== RPL18 (Large ribosomal subunit protein uL15/eL18 domain-containing protein), Felis catus ==

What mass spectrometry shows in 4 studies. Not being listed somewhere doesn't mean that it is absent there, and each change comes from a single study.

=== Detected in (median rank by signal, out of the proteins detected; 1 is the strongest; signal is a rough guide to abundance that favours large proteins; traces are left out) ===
- connective tissue: no. 160 of 1800 (1 study)
- oocytes: no. 260 of 3200 (1 study)
- skeletal muscle: no. 310 of 2100 (1 study)
- blood serum: no. 880 of 1600 (1 study)
- renal cortex: no. 1200 of 2600 (1 study)
- renal medulla: no. 1200 of 2400 (1 study)